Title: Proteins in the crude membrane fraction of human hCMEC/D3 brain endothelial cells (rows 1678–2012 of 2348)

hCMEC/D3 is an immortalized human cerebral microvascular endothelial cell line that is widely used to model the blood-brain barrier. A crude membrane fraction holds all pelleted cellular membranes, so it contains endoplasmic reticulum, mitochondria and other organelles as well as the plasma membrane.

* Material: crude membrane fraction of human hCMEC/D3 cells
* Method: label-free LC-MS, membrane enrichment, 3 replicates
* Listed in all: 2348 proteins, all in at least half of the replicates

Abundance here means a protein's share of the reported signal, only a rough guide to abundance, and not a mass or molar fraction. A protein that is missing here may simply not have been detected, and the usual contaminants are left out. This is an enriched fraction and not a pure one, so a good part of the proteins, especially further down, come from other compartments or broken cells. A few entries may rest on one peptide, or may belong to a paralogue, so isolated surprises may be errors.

Symbol	Share (ppm)	Annotated in
ADAM15	27	endomembrane system and cell junction
IDH1	27	cytoplasm and cytosol
SRC	27	cell membrane and mitochondrion
EPS15L1	27	cell membrane and nucleus
SEC23B	27	cytoplasmic vesicle and copii-coated vesicle membrane
EMC4	27	endoplasmic reticulum
TFG	27	endoplasmic reticulum
CSNK2B	27	nucleus
FMC1	27	mitochondrion
OCLN	27	cell membrane and cell junction
CNBP	27	nucleus and cytoplasm
FADS3	27	endoplasmic reticulum
RABAC1	26	cell membrane and cytoplasm
ATP5F1E	26	mitochondrion
U2AF1	26	nucleus
DHX30	26	cytoplasm and mitochondrion
FKBP5	26	cytoplasm and nucleus
TMEM115	26	Golgi
PSMB8	26	cytoplasm and nucleus
MRPL38	26	mitochondrion
NLN	26	mitochondrion and cytoplasm
FAM210B	26	mitochondrion
ADA	26	cell membrane and cell junction
DNAJA2	26	membrane
MAPK1	26	cytoplasm and cytoskeleton
ESD	26	cytoplasm and cytoplasmic vesicle
OSBPL9	26	late endosome membrane and Golgi
ABCB1	25	cell membrane and apical cell membrane
TMEM222	25	membrane and cell projection
GDF15	25	secreted
ANKFY1	25	cytoplasm and endosome membrane
HNRNPR	25	nucleus and microsome
MRPL47	25	mitochondrion
WFS1	25	endoplasmic reticulum and cytoplasmic vesicle
VMA12	25	cytoplasmic vesicle and copi-coated vesicle membrane
CDV3	25	cytoplasm
MRPS24	25	mitochondrion
RPS27	25	cytoplasm and nucleus
SRSF7	25	nucleus and cytoplasm
SURF1	25	mitochondrion
DERA	25	cytoplasm and cytoplasmic granule
PNPLA6	25	endoplasmic reticulum
GOSR1	25	Golgi
PIGT	25	endoplasmic reticulum
ABCB7	25	mitochondrion
PDLIM7	25	cytoplasm and cytoskeleton
MCM7	24	nucleus and chromosome
NSFL1C	24	nucleus and Golgi
AIMP1	24	nucleus and cytoplasm
RHOT1	24	mitochondrion
KDELR1	24	Golgi and cytoplasmic vesicle
GNG5	24	cell membrane
VMP1	24	endoplasmic reticulum and cell membrane
CAPG	24	nucleus and cytoplasm
ACOT8	24	peroxisome
BET1	24	endoplasmic reticulum and Golgi
NDUFB9	24	mitochondrion
KDELR2	24	endoplasmic reticulum and Golgi
CPNE8	24	
TGOLN2	24	cell membrane and Golgi
APLP2	24	cell membrane and nucleus
ARHGDIB	24	cytoplasm and cytosol
NAGLU	24	lysosome
UNC45A	24	cytoplasm and perinuclear region
COA7	24	mitochondrion
LAMB2	24	secreted and extracellular space
LIPA	24	lysosome
UBE2K	24	cytoplasm
APP	24	cell membrane and membrane
DEK	24	nucleus
GM2A	23	lysosome
MAP1B	23	cytoplasm and cytoskeleton
TMEM256-PLSCR3	23	
IFI35	23	cytoplasm and nucleus
DOCK10	23	nucleus and cytoplasm
PTX3	23	secreted
DDAH1	23	
NDUFA11	23	mitochondrion
PAM16	23	mitochondrion
N/A	23	
KPNA4	23	cytoplasm and nucleus
TM4SF1	23	membrane
GRSF1	23	mitochondrion and cytoplasm
LRRC1	23	cytoplasm and membrane
CD93	23	cell membrane
SRP9	23	cytoplasm
OSTF1	23	cytoplasm
MMRN2	23	secreted and extracellular space
LAMA5	23	secreted and extracellular space
MT1M	23	
MAN1B1	23	endoplasmic reticulum
IST1	22	cytoplasmic vesicle and cytoplasm
PRMT1	22	nucleus and nucleoplasm
AGFG1	22	nucleus and cytoplasmic vesicle
PLAUR	22	cell membrane and cell projection
LRRC8E	22	cell membrane and endoplasmic reticulum
MSMO1	22	endoplasmic reticulum
IGFBP7	22	secreted
hCG_1984214	22	
TAX1BP3	22	cytoplasm and nucleus
NOP2	22	nucleus and nucleolus
AP1S2	22	Golgi and cytoplasmic vesicle membrane
MRPL48	22	mitochondrion
AARS2	22	mitochondrion
EXOC6B	22	
KDELR3	22	endoplasmic reticulum and Golgi
CXCL5	22	secreted
UBA2	22	cytoplasm and nucleus
NEDD4	22	cytoplasm and nucleus
TPT1	21	cytoplasm
DPAGT1	21	endoplasmic reticulum
LYPLA1	21	cytoplasm and cell membrane
SNX9	21	cytoplasmic vesicle membrane and cell membrane
PEF1	21	cytoplasm and endoplasmic reticulum
GK	21	mitochondrion and nucleus
MRPL16	21	mitochondrion
CNDP2	21	cytoplasm
DPY30	21	nucleus and Golgi
ARVCF	21	cell junction and adherens junction
SRI	21	cytoplasm and sarcoplasmic reticulum membrane
BCKDHB	21	mitochondrion
EPHB2	21	cell membrane and cell projection
P3H3	21	endoplasmic reticulum
CCPG1	20	cytoplasmic granule membrane
FLII	20	nucleus and cytoplasm
LSM2	20	nucleus
RAD23B	20	nucleus and cytoplasm
TOM1	20	cytoplasm and endosome membrane
SLC41A3	20	mitochondrion
RHBDD2	20	Golgi
CST3	20	secreted
TOR4A	20	membrane
STAM	20	cytoplasm and early endosome membrane
ATP6V0A2	20	cell membrane and endosome membrane
PIGS	20	endoplasmic reticulum
FAM114A1	20	cytoplasm
UQCC2	20	mitochondrion
SNCA	20	cytoplasm and membrane
NAP1L4	20	nucleus and cytoplasm
ATL2	20	endoplasmic reticulum
SERPINB6	20	cytoplasm
CKAP5	20	cytoplasm and cytoskeleton
EPN2	20	cytoplasm and cytoplasmic vesicle
TP53	20	cytoplasm and nucleus
CLGN	20	endoplasmic reticulum
DEGS1	20	mitochondrion and endoplasmic reticulum
PDP1	20	mitochondrion
SLC15A4	20	lysosome and endosome membrane
RABL3	20	
AXL	20	cell membrane
CHMP6	20	endomembrane system and endosome membrane
IFIT1	20	cytoplasm
EXOC4	20	midbody and midbody ring
ME3	19	mitochondrion
SEPTIN8	19	cytoplasm and cytoskeleton
DRAM2	19	lysosome and photoreceptor inner segment
MRPL15	19	mitochondrion
UBE2L3	19	nucleus and cytoplasm
LGALS9	19	cytoplasm and nucleus
DCUN1D3	19	cell membrane and cytoplasm
HS2ST1	19	Golgi
TIMMDC1	19	mitochondrion
SLC23A2	19	cell membrane
MAN2A1	19	Golgi
UBTD1	19	
NDUFC2	19	mitochondrion
NMI	19	cytoplasm and nucleus
SKIC8	19	nucleus and cytoplasm
PLPP1	19	cell membrane and apical cell membrane
MRPL50	19	mitochondrion
NASP	19	cytoplasm and nucleus
GHITM	19	mitochondrion
ERMP1	19	endoplasmic reticulum
ENPP1	19	cell membrane and basolateral cell membrane
ITGA7	19	membrane
UGP2	19	cytoplasm
LCLAT1	19	endoplasmic reticulum
FCGRT	19	cell membrane and endosome membrane
DDX17	19	nucleus and nucleolus
DIAPH1	19	cell membrane and cell projection
MTRES1	19	mitochondrion
MCM6	19	nucleus and chromosome
MRPL53	19	mitochondrion
QSOX1	19	Golgi and secreted
OXSR1	18	cytoplasm
ACADSB	18	mitochondrion
MTFR1L	18	mitochondrion
MOSPD2	18	endoplasmic reticulum
PFN2	18	cytoplasm and cytoskeleton
AFDN	18	cell junction and adherens junction
LYRM4	18	mitochondrion and nucleus
SERPINB9	18	cytoplasm
SRP19	18	cytoplasm and nucleus
C19orf25	18	
FUCA1	18	lysosome
PSMC6	18	cytoplasm and nucleus
GUSB	18	lysosome
DPY19L1	18	endoplasmic reticulum
ACADS	18	mitochondrion
PLIN2	18	membrane and lipid droplet
SFT2D2	18	membrane
PFDN6	18	
FHL1	18	cytoplasm and nucleus
TREX1	18	nucleus and cytoplasm
COX7A2L	18	mitochondrion
SEC31A	18	cytoplasm and cytoplasmic vesicle
PEPD	17	
NUDT5	17	nucleus
MANBAL	17	membrane
RAB11FIP1	17	recycling endosome and cytoplasmic vesicle
CHCHD4	17	mitochondrion
RNF13	17	endoplasmic reticulum and late endosome membrane
CCNYL1	17	cell membrane
EARS2	17	mitochondrion
RANGAP1	17	cytoplasm and nucleus
DYNLT1	17	Golgi and cytoplasm
TWF1	17	cytoplasm and cytoskeleton
GUF1	17	mitochondrion
OSBP	17	cytoplasm and cytosol
RSU1	17	
CASK	17	nucleus and cytoplasm
RARS2	17	mitochondrion
TBCA	17	cytoplasm and cytoskeleton
TSPAN4	17	cell membrane
HPRT1	17	cytoplasm
FBL	16	nucleus and nucleolus
GOLGA4	16	cytoplasm and Golgi
PPOX	16	mitochondrion
APH1A	16	endoplasmic reticulum and Golgi
OPA3	16	mitochondrion
SARS1	16	cytoplasm and nucleus
DRG1	16	nucleus and cytoplasm
SPAG1	16	cytoplasm and dynein axonemal particle
TWF2	16	cytoplasm and cytoskeleton
VAMP8	16	lysosome and early endosome membrane
VPS4B	16	late endosome membrane
PKN2	16	cytoplasm and nucleus
NADK2	16	mitochondrion
GADD45GIP1	16	mitochondrion and nucleus
MCOLN1	16	late endosome membrane and lysosome
CTPS1	16	cytoplasm and cytosol
EXOSC5	16	nucleus and nucleolus
PAPSS2	16	
EMC10	16	endoplasmic reticulum and secreted
PTGFRN	16	endoplasmic reticulum and Golgi
LLGL1	16	early endosome membrane and Golgi
CPNE2	16	cytoplasm and nucleus
SDC1	16	membrane and secreted
ULBP2	16	cell membrane and endoplasmic reticulum
RTN4IP1	16	mitochondrion
CSDE1	16	cytoplasm and stress granule
PNPLA8	15	endoplasmic reticulum and mitochondrion
SLC25A19	15	mitochondrion
POGLUT3	15	endoplasmic reticulum
SNX8	15	early endosome membrane
GNG10	15	cell membrane
AK1	15	cytoplasm
MYL9	15	cytoplasm and cytoskeleton
NUCB1	15	Golgi and cytoplasm
RPS15	15	cytoplasm
MICU2	15	mitochondrion
UGDH	15	
SLC20A1	15	cell membrane
WASHC5	15	cytoplasm and cytosol
PRKCA	15	cytoplasm and cell membrane
RASIP1	15	cytoplasm and perinuclear region
CAMK2D	15	cell membrane and sarcolemma
CSRP2	15	nucleus
FDX1	15	mitochondrion
PDE12	15	mitochondrion
NIT2	15	cytoplasm
NDUFB5	15	mitochondrion
EPB41L1	15	cytoplasm and cytoskeleton
MRPL24	15	mitochondrion
MRPS30	15	mitochondrion
HIP1	15	cytoplasm and nucleus
ACP1	15	cytoplasm
PFDN2	15	nucleus and cytoplasm
COX19	15	cytoplasm and cytosol
PDCD5	14	
EXOC1	14	midbody and midbody ring
PTDSS2	14	endoplasmic reticulum
MTPN	14	cytoplasm and nucleus
COMMD3	14	cytoplasm and nucleus
STX6	14	Golgi and recycling endosome membrane
DCTN1	14	cytoplasm and cytoskeleton
MMAB	14	mitochondrion
TJP2	14	cell junction and adherens junction
PABPC4	14	cytoplasm
ILK	14	cell junction and focal adhesion
UBA3	14	
LARS2	14	mitochondrion
LPCAT2	14	endoplasmic reticulum and Golgi
UQCC1	14	mitochondrion and cytoplasmic vesicle
MRPS7	14	mitochondrion
NUP62	14	nucleus and nuclear pore complex
LPCAT1	14	endoplasmic reticulum and Golgi
MGME1	14	mitochondrion
ABCG2	14	cell membrane and apical cell membrane
ARHGAP1	14	cytoplasm
ROCK2	14	cytoplasm and cell membrane
PCYT1A	14	cytoplasm and cytosol
NT5DC2	14	cytoplasm
RAI14	13	cytoplasm and cytoskeleton
TERT	13	nucleus and nucleolus
RIPOR1	13	cytoplasm and Golgi
PSMB9	13	cytoplasm and nucleus
LMF2	13	endoplasmic reticulum
GYG1	13	cytoplasm and nucleus
SEC24A	13	cytoplasmic vesicle and copii-coated vesicle membrane
TMEM41B	13	endoplasmic reticulum and endomembrane system
PSMC4	13	cytoplasm and nucleus
APRT	13	cytoplasm
MGAT1	13	Golgi and cytoplasm
PSMD8	13	
MRPL3	13	mitochondrion
BID	13	cytoplasm and mitochondrion
STAU1	13	cytoplasm and rough endoplasmic reticulum
PSMC5	13	cytoplasm and nucleus
SDR39U1	13	
GULP1	13	cytoplasm
SLC4A7	13	basolateral cell membrane and apical cell membrane
NID1	13	secreted and extracellular space
GPC1	13	cell membrane and endosome
SELENON	13	endoplasmic reticulum
RCN3	13	endoplasmic reticulum
EIF5B	13	cytoplasm
UBE4A	13	cytoplasm
WBP2	13	cytoplasm and nucleus
KGD4	13	mitochondrion
SLC26A2	12	cell membrane and apical cell membrane
SLC25A20	12	mitochondrion
ZDHHC13	12	Golgi and cytoplasmic vesicle membrane
BRI3	12	lysosome and cytoplasm
IGF1R	12	cell membrane